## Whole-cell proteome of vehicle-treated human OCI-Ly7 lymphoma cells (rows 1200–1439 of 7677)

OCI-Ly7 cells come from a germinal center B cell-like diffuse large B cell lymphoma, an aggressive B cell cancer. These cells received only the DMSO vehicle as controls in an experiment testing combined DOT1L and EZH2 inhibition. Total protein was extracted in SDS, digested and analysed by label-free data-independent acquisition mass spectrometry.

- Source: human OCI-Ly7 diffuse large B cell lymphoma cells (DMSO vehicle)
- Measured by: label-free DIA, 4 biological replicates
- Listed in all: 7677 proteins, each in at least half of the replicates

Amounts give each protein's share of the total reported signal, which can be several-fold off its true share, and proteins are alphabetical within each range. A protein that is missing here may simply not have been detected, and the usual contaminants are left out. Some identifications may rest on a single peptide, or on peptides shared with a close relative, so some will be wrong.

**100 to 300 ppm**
- CCDC124 [Q96CT7]
- CHD2 [O14647]
- CLINT1 [Q14677]
- CPSF7 [Q8N684]
- CSRP1 [P21291]
- CYB5R3 [P00387]
- CYC1 [P08574]
- DIABLO [Q9NR28]
- DNM2/DNM3 [P50570]
- ECHS1 [P30084]
- FAF2 [Q96CS3]
- HSPBP1 [Q9NZL4]
- IPO4 [Q8TEX9]
- MSH3 [P20585]
- MYCBP2 [O75592]
- NPM3 [O75607]
- NUDT5 [Q9UKK9]
- PRPSAP2/PRPSAP1 [O60256]
- PTPN11 [Q06124]
- PUF60 [Q9UHX1]
- RAB2A [P61019]
- SAR1B [Q9Y6B6]
- SCAF4 [O95104]
- SDF2L1 [Q9HCN8]
- SGTA [O43765]
- STRBP [Q96SI9]
- TMX2 [Q9Y320]
- TXNDC9 [O14530]
- UBE2V2 [Q15819]
- UCHL5 [Q9Y5K5]
- WDR18 [Q9BV38]
- WDR76 [Q9H967]
- YTHDF2 [Q9Y5A9]

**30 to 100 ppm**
- AAMP [Q13685]
- ABCF2 [Q9UG63]
- ACIN1 [Q9UKV3]
- ACSF3 [Q4G176]
- ADSL [P30566]
- AIP [O00170]
- AKR1A1 [P14550]
- ALDH16A1 [Q8IZ83]
- ANKRD17/ANKHD1 [O75179]
- ARHGEF1 [Q92888]
- ARHGEF2 [Q92974]
- ASF1A [Q9Y294]
- ATF1/CREB1 [P18846]
- ATP5ME [P56385]
- ATP6V1G1 [O75348]
- AURKB [Q96GD4]
- BAX [Q07812]
- BAZ1B [Q9UIG0]
- BCCIP [Q9P287]
- BLMH [Q13867]
- BLOC1S5 [Q8TDH9]
- BMP2K [Q9NSY1]
- BOLA2 [Q9H3K6]
- BRI3BP [Q8WY22]
- C1D [Q13901]
- CAPN1 [P07384]
- CD37 [P11049]
- CD53 [P19397]
- CDCA5 [Q96FF9]
- CEBPZ [Q03701]
- CENPV [Q7Z7K6]
- CHMP1A [Q9HD42]
- CHMP5 [Q9NZZ3]
- CLUH [O75153]
- CNOT1 [A5YKK6]
- COPS2 [P61201]
- COPS6 [Q7L5N1]
- CPNE1 [Q99829]
- CRKL [P46109]
- CTNNBL1 [Q8WYA6]
- CTR9 [Q6PD62]
- CWC15 [Q9P013]
- DBNL [Q9UJU6]
- DCXR [Q7Z4W1]
- DDX19A/DDX19B [Q9NUU7]
- DDX28 [Q9NUL7]
- DDX42 [Q86XP3]
- DFFA [O00273]
- DIAPH1 [O60610]
- DIS3 [Q9Y2L1]
- DNAH17/DNAH9 [Q9UFH2]
- DNAJC7 [Q99615]
- DNPH1 [O43598]
- DOCK8 [Q8NF50]
- DYNC1LI1 [Q9Y6G9]
- EBNA1BP2 [Q99848]
- EPB41 [P11171]
- EVL [Q9UI08]
- FABP6 [P51161]
- FAM98A [Q8NCA5]
- FKBP11 [Q9NYL4]
- FLNB [O75369]
- FN3KRP [Q9HA64]
- GABARAP [O95166]
- GALNT2 [Q10471]
- GATD3 [P0DPI2]
- GGA1 [Q9UJY5]
- GLOD4 [Q9HC38]
- GPS1 [Q13098]
- GSR [P00390]
- GTF2F2 [P13984]
- H1-4 [P10412]
- HDHD5 [Q9BXW7]
- HM13 [Q8TCT9]
- HUWE1 [Q7Z6Z7]
- IDI1 [Q13907]
- IGF2R [P11717]
- IKBIP [Q70UQ0]
- IRAG2 [Q12912]
- ITPA [Q9BY32]
- KLC1 [Q07866]
- KLHDC4 [Q8TBB5]
- LIMA1/LIMD2 [Q9UHB6]
- LSM3 [P62310]
- LYPLA2 [O95372]
- MAT2B [Q9NZL9]
- MAZ [P56270]
- MBNL1 [Q9NR56]
- METAP1 [P53582]
- METAP2 [P50579]
- MRPL1 [Q9BYD6]
- MRPL28 [Q13084]
- MRPL34 [Q9BQ48]
- MRTO4 [Q9UKD2]
- MTCH2 [Q9Y6C9]
- MTREX [P42285]
- MYH10 [P35580]
- MYO1E [Q12965]
- NAMPT [P43490]
- NCAPH [Q15003]
- NCF4 [Q15080]
- NDUFB10 [O96000]
- NDUFS2 [O75306]
- NELFA [Q9H3P2]
- NFKB2 [Q00653]
- NHERF1 [O14745]
- NHP2 [Q9NX24]
- NOB1 [Q9ULX3]
- NOP10 [Q9NPE3]
- NSF [P46459]
- NSUN2 [Q08J23]
- NUDT1 [P36639]
- NUP107 [P57740]
- NUP155 [O75694]
- NUP188 [Q5SRE5]
- NUP50 [Q9UKX7]
- NUP54 [Q7Z3B4]
- NUP62 [P37198]
- OXSR1 [O95747]
- PAFAH1B2 [P68402]
- PDCD10 [Q9BUL8]
- PGLS [O95336]
- PGM1 [P36871]
- PGM3 [O95394]
- PHF6 [Q8IWS0]
- PHKA2 [P46019]
- PIN1 [Q13526]
- PLRG1 [O43660]
- PNPT1 [Q8TCS8]
- POLRMT [O00411]
- PPHLN1 [Q8NEY8]
- PPID [Q08752]
- PPP4R3A/PPP4R3B [Q6IN85]
- PRKACB/PRKACA [P22694]
- PRPF4 [O43172]
- PRPF40A [O75400]
- PSMG1 [O95456]
- PSMG2 [Q969U7]
- PSPC1 [Q8WXF1]
- PTPN2 [P17706]
- PYCR2 [Q96C36]
- RABGAP1 [Q9Y3P9]
- RAD21 [O60216]
- RAD50 [Q92878]
- RALA [P11233]
- RB1 [P06400]
- RBM27 [Q9P2N5]
- RCOR3 [Q9P2K3]
- REL [Q04864]
- RFC1 [P35251]
- RFC3 [P40938]
- RFTN1 [Q14699]
- RIC8A [Q9NPQ8]
- RPA3 [P35244]
- RPIA [P49247]
- RPRD1B [Q9NQG5]
- RRM1 [P23921]
- RRM2B [Q7LG56]
- RRP1 [P56182]
- RTN4 [Q9NQC3]
- SACM1L [Q9NTJ5]
- SAMM50 [Q9Y512]
- SCO1 [O75880]
- SCO2 [O43819]
- SCP2 [P22307]
- SEC11C [Q9BY50]
- SEC13 [P55735]
- SEC24C [P53992]
- SLC25A19 [Q9HC21]
- SMARCC2 [Q8TAQ2]
- SMARCE1 [Q969G3]
- SNW1 [Q13573]
- SNX2 [O60749]
- SNX29P2 [Q8IUI4]
- SPAG9 [O60271]
- SRI [P30626]
- SRP54 [P61011]
- SRPRB [Q9Y5M8]
- STAP1 [Q9ULZ2]
- STAU1/STAU2 [O95793]
- SYNGR2 [O43760]
- TBC1D15 [Q8TC07]
- TFAM [Q00059]
- THOP1 [P52888]
- THUMPD1 [Q9NXG2]
- TKFC [Q3LXA3]
- TMEM205 [Q6UW68]
- TMEM70 [Q9BUB7]
- TPD52L2 [O43399]
- TRMT10C [Q7L0Y3]
- TUBA3E/TUBA1A [Q6PEY2]
- TXLNA [P40222]
- U2SURP [O15042]
- UBA2 [Q9UBT2]
- UBA6 [A0AVT1]
- UBE2G1 [P62253]
- UBE2L6 [O14933]
- UBE2S [Q16763]
- UBE2T [Q9NPD8]
- UFM1 [P61960]
- UNC45A [Q9H3U1]
- UQCC1 [Q9NVA1]
- UQCRB [P14927]
- WASF2 [Q9Y6W5]
- XRN2 [Q9H0D6]
- XXYLT1 [Q8NBI6]
- ZWINT [O95229]